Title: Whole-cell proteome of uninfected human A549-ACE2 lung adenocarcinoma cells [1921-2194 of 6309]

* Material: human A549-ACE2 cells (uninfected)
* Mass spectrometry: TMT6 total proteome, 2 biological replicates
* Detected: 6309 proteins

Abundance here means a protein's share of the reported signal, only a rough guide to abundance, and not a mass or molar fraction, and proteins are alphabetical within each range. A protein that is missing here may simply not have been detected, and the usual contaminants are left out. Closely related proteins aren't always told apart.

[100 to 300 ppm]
gene	description
AATF	Protein AATF
ACOT9	Acyl-coenzyme A thioesterase 9, mitochondrial
ACSF2	Medium-chain acyl-CoA ligase ACSF2, mitochondrial
ACSL4	Long-chain-fatty-acid--CoA ligase 4
AGFG1	Arf-GAP domain and FG repeat-containing protein 1
AHCYL1	S-adenosylhomocysteine hydrolase-like protein 1
AKAP8L	A-kinase anchor protein 8-like
ANKHD1	Ankyrin repeat and KH domain-containing protein 1
AP1B1	AP-1 complex subunit beta-1
ARF3	ADP-ribosylation factor 3
ARHGEF10	Rho guanine nucleotide exchange factor 10
ARHGEF18	Rho guanine nucleotide exchange factor 18
ASH2L	Set1/Ash2 histone methyltransferase complex subunit ASH2
ATG7	Ubiquitin-like modifier-activating enzyme ATG7
ATP6V1H	V-type proton ATPase subunit H
B4GALT4	Beta-1,4-galactosyltransferase 4
BAG3	BAG family molecular chaperone regulator 3
BAX	Apoptosis regulator BAX
BCAM	Basal cell adhesion molecule
BROX	BRO1 domain-containing protein BROX
CASK	Calcium/calmodulin-dependent serine protein kinase (MAGUK family), isoform CRA_c
CASP8	Caspase-8
CBX3	Chromobox protein homolog 3
CC2D1A	Coiled-coil and C2 domain-containing protein 1A
CCDC51	Mitochondrial potassium channel
CCDC9	Coiled-coil domain-containing protein 9
CDC23	Cell division cycle protein 23 homolog
CDK11B	Cyclin-dependent kinase 11B
CDK7	Cyclin-dependent kinase 7
CEP131	Centrosomal protein of 131 kDa
CEP55	Centrosomal protein of 55 kDa
CKAP2	Cytoskeleton-associated protein 2
CLMN	Calmin
CLP1	Polyribonucleotide 5'-hydroxyl-kinase Clp1
CLPTM1L	Lipid scramblase CLPTM1L
COG2	Conserved oligomeric Golgi complex subunit 2
COG4	Component of oligomeric Golgi complex 4
COIL	Coilin
COLGALT1	Procollagen galactosyltransferase 1
COMMD4	COMM domain-containing protein 4
COPS7B	COP9 signalosome complex subunit 7b
COPZ1	Coatomer subunit zeta
COX15	Heme A synthase COX15
COX7A2	Cytochrome c oxidase subunit 7A2, mitochondrial
CSK	Tyrosine-protein kinase CSK
CSNK2A2	Casein kinase II subunit alpha'
CTBP2	C-terminal-binding protein 2
CTSL	Procathepsin L
CWC22	Pre-mRNA-splicing factor CWC22 homolog
CXADR	Coxsackievirus and adenovirus receptor
CYFIP1	Cytoplasmic FMR1-interacting protein 1
CYP20A1	Cytochrome P450 20A1
DCTN3	Dynactin subunit 3
DDB2	DNA damage-binding protein 2
DFFA	DNA fragmentation factor subunit alpha
DHX8	ATP-dependent RNA helicase DHX8
DLG1	Disks large homolog 1
DLG5	Disks large homolog 5
DMAP1	DNA methyltransferase 1-associated protein 1
DNPEP	Aspartyl aminopeptidase
DPP9	Dipeptidyl peptidase 9
DRG2	Developmentally-regulated GTP-binding protein 2
EEF1A2	Elongation factor 1-alpha
EHD4	EH domain-containing protein 4
EHHADH	Peroxisomal bifunctional enzyme
EIF2B3	Translation initiation factor eIF2B subunit gamma
EIF2B4	Translation initiation factor eIF-2B subunit delta
EIF3F	Eukaryotic translation initiation factor 3 subunit F
EML1	Echinoderm microtubule-associated protein-like 1
ENO2	Gamma-enolase
EPDR1	Mammalian ependymin-related protein 1
ERAP1	Endoplasmic reticulum aminopeptidase 1
ERP44	Endoplasmic reticulum resident protein 44
ETNK1	Ethanolamine kinase 1
EXOC2	Exocyst complex component 2
EXOC5	Exocyst complex component 5
EXOC7	Exocyst complex component 7
EXOSC7	Exosome complex component RRP42
EXOSC8	Exosome complex component RRP43
F11R	Junctional adhesion molecule A
F5H5P2	2-oxoisovalerate dehydrogenase subunit alpha
FAF1	FAS-associated factor 1
FAM107B	Protein FAM107B
FAM114A2	Protein FAM114A2
FAM98A	Protein FAM98A
FANCD2	Fanconi anemia group D2 protein
FCHO2	F-BAR domain only protein 2
FDFT1	Squalene synthase
FDPS	Farnesyl pyrophosphate synthase
FN1	Fibronectin
FTO	Alpha-ketoglutarate-dependent dioxygenase FTO
GDAP1	Ganglioside-induced differentiation-associated protein 1
GLA	Alpha-galactosidase
GLB1	Beta-galactosidase
GMDS	GDP-mannose 4,6 dehydratase
GOSR1	Golgi SNAP receptor complex member 1
GPAT3	Glycerol-3-phosphate acyltransferase 3
GPC1	Glypican-1
GPHN	Gephyrin
GRB2	Growth factor receptor-bound protein 2
GSDME	Gasdermin-E
GTF3C4	General transcription factor 3C polypeptide 4
H1-4	Histone H1.4
HACD3	Very-long-chain (3R)-3-hydroxyacyl-CoA dehydratase 3
HCCS	Holocytochrome c-type synthase
HERC4	Probable E3 ubiquitin-protein ligase HERC4
HIBADH	3-hydroxyisobutyrate dehydrogenase, mitochondrial
HMGCL	Hydroxymethylglutaryl-CoA lyase, mitochondrial
HPD	4-hydroxyphenylpyruvate dioxygenase
HSD17B10	3-hydroxyacyl-CoA dehydrogenase type-2
IGBP1	Immunoglobulin-binding protein 1
IGF1R	Tyrosine-protein kinase receptor
INTS1	Integrator complex subunit 1
IQGAP3	Ras GTPase-activating-like protein IQGAP3
IREB2	Iron-responsive element-binding protein 2
ISCU	Iron-sulfur cluster assembly enzyme ISCU, mitochondrial
ITGA2	Integrin alpha-2
ITSN1	Intersectin-1
KDM2A	Lysine-specific demethylase 2A
KIF2C	Kinesin-like protein KIF2C
KNTC1	Kinetochore-associated protein 1
LCMT1	Leucine carboxyl methyltransferase 1
LEMD2	LEM domain-containing protein 2
LEMD3	Inner nuclear membrane protein Man1
LMCD1	LIM and cysteine-rich domains protein 1
LNPEP	Leucyl-cystinyl aminopeptidase
LRRC40	Leucine-rich repeat-containing protein 40
MARCKS	Myristoylated alanine-rich C-kinase substrate
MBOAT7	Membrane-bound acylglycerophosphatidylinositol O-acyltransferase MBOAT7
MCMBP	Mini-chromosome maintenance complex-binding protein
MGME1	Mitochondrial genome maintenance exonuclease 1
MICU2	Calcium uptake protein 2, mitochondrial
MOSPD2	Motile sperm domain-containing protein 2
MRI1	Methylthioribose-1-phosphate isomerase
MRPL15	Large ribosomal subunit protein uL15m
MRPL22	39S ribosomal protein L22, mitochondrial
MRPL24	Large ribosomal subunit protein uL24m
MRPL27	Large ribosomal subunit protein bL27m
MRPL40	Large ribosomal subunit protein mL40
MRPL46	Large ribosomal subunit protein mL46
MYEF2	Myelin expression factor 2
MYG1	MYG1 exonuclease
NADK2	NAD kinase 2, mitochondrial
NDUFAF4	NADH dehydrogenase [ubiquinone] 1 alpha subcomplex assembly factor 4
NDUFAF7	Protein arginine methyltransferase NDUFAF7, mitochondrial
NDUFB5	Complex I-SGDH
NDUFB6	NADH dehydrogenase [ubiquinone] 1 beta subcomplex subunit 6
NEDD1	Protein NEDD1
NEK9	Serine/threonine-protein kinase Nek9
NELFE	Negative elongation factor E
NFKB2	Nuclear factor NF-kappa-B p100 subunit
NOB1	RNA-binding protein NOB1
NOL11	Nucleolar protein 11
NSMCE3	Non-structural maintenance of chromosomes element 3 homolog
NUB1	NEDD8 ultimate buster 1
NUCKS1	Nuclear ubiquitous casein and cyclin-dependent kinase substrate 1
NUDT21	Cleavage and polyadenylation specificity factor subunit 5
NUMB	Protein numb homolog
NUP37	Nucleoporin Nup37
ORC2	Origin recognition complex subunit 2
OS9	Protein OS-9
OSGEP	tRNA N6-adenosine threonylcarbamoyltransferase
OTUB1	Ubiquitin thioesterase
P0DN76	Splicing factor U2AF 35 kDa subunit-like protein
PABPN1	Polyadenylate-binding protein 2
PAK4	Serine/threonine-protein kinase PAK 4
PAWR	PRKC apoptosis WT1 regulator protein
PDCL3	Phosducin-like protein 3
PFKL	ATP-dependent 6-phosphofructokinase, liver type
PGM2L1	Glucose 1,6-bisphosphate synthase
PHLDB2	Pleckstrin homology-like domain family B member 2
PHPT1	14 kDa phosphohistidine phosphatase
PIN4	Peptidyl-prolyl cis-trans isomerase NIMA-interacting 4
PITPNA	Phosphatidylinositol transfer protein alpha isoform
PLD3	5'-3' exonuclease PLD3
PMVK	Phosphomevalonate kinase
PNKP	Bifunctional polynucleotide phosphatase/kinase
POLA2	DNA polymerase alpha subunit B
POLE	DNA polymerase epsilon catalytic subunit A
POLR1C	DNA-directed RNA polymerases I and III subunit RPAC1
PON2	Paraoxonase 2, isoform CRA_a
PPAT	Amidophosphoribosyltransferase
PPHLN1	Periphilin-1
PPIG	Peptidyl-prolyl cis-trans isomerase G
PPOX	Protoporphyrinogen oxidase
PPP1CA	Serine/threonine-protein phosphatase
PPP1CB	Serine/threonine-protein phosphatase PP1-beta catalytic subunit
PPP1R9B	Neurabin-2
PPP4R1	Serine/threonine-protein phosphatase 4 regulatory subunit 1
PRCC	Proline-rich protein PRCC
PRKCA	Protein kinase C alpha type
PRPS1	Ribose-phosphate pyrophosphokinase 1
PRRC2B	Protein PRRC2B
PSMB4	Proteasome subunit beta type-4
PTGES3	Prostaglandin E synthase 3
PTGES3L-AARSD1	PTGES3L-AARSD1 readthrough
PUS1	tRNA pseudouridine synthase A
PYCR1	Pyrroline-5-carboxylate reductase
RAB32	Ras-related protein Rab-32
RAC1	Ras-related C3 botulinum toxin substrate 1
RAD18	E3 ubiquitin-protein ligase RAD18
RALA	Ras-related protein Ral-A
RAVER1	Ribonucleoprotein PTB-binding 1
RBBP7	Histone-binding protein RBBP7
RBM19	Probable RNA-binding protein 19
RBM5	RNA-binding protein 5
RCOR1	REST corepressor 1
RPA2	Replication protein A 32 kDa subunit
RPL27	60S ribosomal protein L27
RPL29	60S ribosomal protein L29
RPS29	Small ribosomal subunit protein uS14
RRM2B	Ribonucleoside-diphosphate reductase subunit M2 B
SAMHD1	Deoxynucleoside triphosphate triphosphohydrolase SAMHD1
SCAMP1	Secretory carrier-associated membrane protein 1
SCPEP1	Retinoid-inducible serine carboxypeptidase
SCRN1	Secernin-1
SCYL1	N-terminal kinase-like protein
SEC13	Protein SEC13 homolog
SEL1L	Protein sel-1 homolog 1
SERF2	Small EDRK-rich factor 2
SH2D4A	SH2 domain-containing protein 4A
SHANK2	SH3 and multiple ankyrin repeat domains protein 2
SNAP29	Synaptosomal-associated protein 29
SNRPGP15	Putative small nuclear ribonucleoprotein G-like protein 15
SPAG1	Sperm-associated antigen 1
SPAG5	Sperm-associated antigen 5
SPCS3	Signal peptidase complex subunit 3
SPTY2D1	Protein SPT2 homolog
SREK1	Splicing regulatory glutamine/lysine-rich protein 1
SRSF4	Serine/arginine-rich splicing factor 4
STAM2	Signal transducing adapter molecule 2
STK10	Serine/threonine-protein kinase 10
STRN3	Striatin-3
SUMO1	Small ubiquitin-related modifier 1
TAOK1	Serine/threonine-protein kinase TAO1
TAX1BP1	Tax1-binding protein 1
TBC1D23	TBC1 domain family member 23
TBC1D9B	TBC1 domain family member 9B
TBL3	Transducin beta-like protein 3
TEX264	Testis-expressed protein 264
TFIP11	Tuftelin-interacting protein 11
THAP12	52 kDa repressor of the inhibitor of the protein kinase
TIMM21	Mitochondrial import inner membrane translocase subunit Tim21
TIPRL	TIP41-like protein
TP53I3	Quinone oxidoreductase PIG3
TRAPPC3	Trafficking protein particle complex subunit 3
TRIM33	E3 ubiquitin-protein ligase TRIM33
TRIM47	E3 ubiquitin-protein ligase TRIM47
TRIO	Triple functional domain protein
TRMT5	tRNA (guanine(37)-N(1))-methyltransferase
TRUB1	Pseudouridylate synthase TRUB1
TTC1	Tetratricopeptide repeat protein 1
TTC19	Tetratricopeptide repeat protein 19, mitochondrial
TTC27	Tetratricopeptide repeat protein 27
UBASH3B	Ubiquitin-associated and SH3 domain-containing protein B
UBLCP1	Ubiquitin-like domain-containing CTD phosphatase 1
UBR7	Putative E3 ubiquitin-protein ligase UBR7
UGT1A6	UDP-glucuronosyltransferase 1A6
UPF2	Regulator of nonsense transcripts 2
UQCRFS1	Cytochrome b-c1 complex subunit Rieske, mitochondrial
UQCRQ	Cytochrome b-c1 complex subunit 8
USP11	Ubiquitin carboxyl-terminal hydrolase
UTP15	U3 small nucleolar RNA-associated protein 15 homolog
UTP18	U3 small nucleolar RNA-associated protein 18 homolog
VAC14	Protein VAC14 homolog
VCPIP1	Deubiquitinating protein VCPIP1
VPS29	Vacuolar protein sorting-associated protein 29
VPS35L	VPS35 endosomal protein-sorting factor-like
WDR75	WD repeat-containing protein 75
YEATS2	YEATS domain-containing protein 2
YY1	Transcriptional repressor protein YY1
ZCCHC8	Zinc finger CCHC domain-containing protein 8
ZFYVE16	Zinc finger FYVE domain-containing protein 16
ZRANB2	Zinc finger Ran-binding domain-containing protein 2